## ubx3 UBX domain-containing protein 3, Schizosaccharomyces pombe [Q9UT81]

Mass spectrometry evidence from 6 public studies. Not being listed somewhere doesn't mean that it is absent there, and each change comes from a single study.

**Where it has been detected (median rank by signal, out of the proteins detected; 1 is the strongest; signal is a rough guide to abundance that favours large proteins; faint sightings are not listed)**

- cultured cells	no. 700 of 1800 (4 studies, 610 to 810)

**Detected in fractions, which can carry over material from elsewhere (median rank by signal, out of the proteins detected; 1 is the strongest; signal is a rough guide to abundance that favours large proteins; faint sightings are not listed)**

- cultured cells, culture medium	no. 410 of 2800 (1 study)

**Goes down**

- Schizosaccharomyces pombe whole-cell lysates | phosphate-free medium for 8 h vs before starvation | 1.5-fold
- Schizosaccharomyces pombe whole-cell lysates | phosphate-free medium for 12 h vs before starvation | 1.8-fold
- Schizosaccharomyces pombe whole-cell lysates | phosphate-free medium for 24 h vs before starvation | 2.1-fold
- culture medium of Schizosaccharomyces pombe cells grown in defined synthetic medium for 12 h | phosphate starvation for 12 h vs phosphate-replete medium | 1.9-fold (n=3)